== Rattus norvegicus Sv2b, Synaptic vesicle glycoprotein 2B ==

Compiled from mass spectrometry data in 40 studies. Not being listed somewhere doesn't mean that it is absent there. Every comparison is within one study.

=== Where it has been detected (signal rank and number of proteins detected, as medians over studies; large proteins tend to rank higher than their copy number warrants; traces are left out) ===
cerebral cortex; rank 270 of 3900 (1 study)
neocortex; rank 270 of 3300 (1 study)
frontal cortex; rank 390 of 5800 (2 studies, 340 to 450)
medial prefrontal cortex; rank 360 of 4500 (1 study)
lateral septum; rank 360 of 3800 (1 study)
medial amygdala; rank 420 of 4500 (1 study)
hippocampus; rank 410 of 4200 (10 studies, middle half 310 to 450)
nucleus accumbens; rank 650 of 5900 (2 studies, 410 to 890)
brain; rank 650 of 3200 (9 studies, middle half 410 to 800)
retina; rank 330 of 690 (1 study)
cerebellum molecular layer; rank 920 of 5100 (1 study)
spinal cord; rank 1300 of 6200 (3 studies, 1100 to 2300)
cortical neurons; rank 1700 of 4700 (1 study)
cerebellar white matter; rank 1800 of 4900 (1 study)
neurointermediate lobe of pituitary; rank 3000 of 7400 (2 studies, 2800 to 3200)

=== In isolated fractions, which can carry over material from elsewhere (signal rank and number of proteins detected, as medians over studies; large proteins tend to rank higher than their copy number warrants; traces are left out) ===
brain, synaptic vesicles; rank 22 of 2300 (2 studies, 19 to 24)
cortical neurons, cell surface; rank 92 of 830 (1 study)
frontal cortex, synaptosomes; rank 340 of 6700 (1 study)
hippocampus, synaptosomes; rank 250 of 2100 (1 study)
cultured neurons, membranes; rank 280 of 2300 (1 study)
striatum, membranes; rank 500 of 2400 (1 study)
hippocampus, synaptoneurosomes; rank 630 of 3800 (1 study)

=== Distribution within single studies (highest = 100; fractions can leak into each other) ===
brain 100

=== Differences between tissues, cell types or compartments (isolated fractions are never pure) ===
Rattus norvegicus brain | synaptic vesicle fraction vs synaptosome fraction | 21× higher (n=3)
Rattus norvegicus | brain vs liver | quantified only in brain (n=3)